Ceramide species in mouse brown versus white adipose tissue

Brown and white adipose tissue from untreated mice were compared by targeted LC-MS/MS for seven ceramide species. Brown fat is rich in mitochondria and burns fuel for heat, while white fat is made up largely of stored triglyceride.

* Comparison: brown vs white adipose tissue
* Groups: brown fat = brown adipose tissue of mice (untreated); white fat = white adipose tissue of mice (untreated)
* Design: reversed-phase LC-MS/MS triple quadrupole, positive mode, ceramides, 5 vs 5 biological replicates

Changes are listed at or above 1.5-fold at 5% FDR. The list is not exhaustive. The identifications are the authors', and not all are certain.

Of 7 compounds compared, 7 were higher and none lower in “brown fat” than in “white fat”.

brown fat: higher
* Cer 18:1;O2/22:0: 6.1x, 5/5 agree
* Cer 18:1;O2/20:0: 4.2x, 5/5 agree
* Cer 18:1;O2/18:0: 3.6x, 5/5 agree
* Cer 18:1;O2/16:0: 2.4x, 5/5 agree
* Cer 18:1;O2/24:0: 2.2x, 5/5 agree
* Cer 18:1;O2/24:1: 1.8x, 5/5 agree
* Cer 18:1;O2/14:0: 1.7x, 5/5 agree

Every measured ceramide is higher in brown fat, with the largest differences in the C18 to C22 species, so the chain-length profile differs as well as the total.